PITPNM2 (DDHD domain-containing protein) in Gallus gallus

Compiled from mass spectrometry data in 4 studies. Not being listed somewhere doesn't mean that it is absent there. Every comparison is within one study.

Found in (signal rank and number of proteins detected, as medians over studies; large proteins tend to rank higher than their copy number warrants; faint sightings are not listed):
brain | rank 3000 of 6300 (1 study)
bursa of Fabricius (Gallus gallus with Reticuloendotheliosis virus) | rank 3000 of 5600 (1 study)
DT40 cells | rank 3300 of 6100 (1 study)

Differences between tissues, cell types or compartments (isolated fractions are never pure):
Gallus gallus embryo cells | migrasomes (collagen) vs cell body | 1.6× higher (n=3)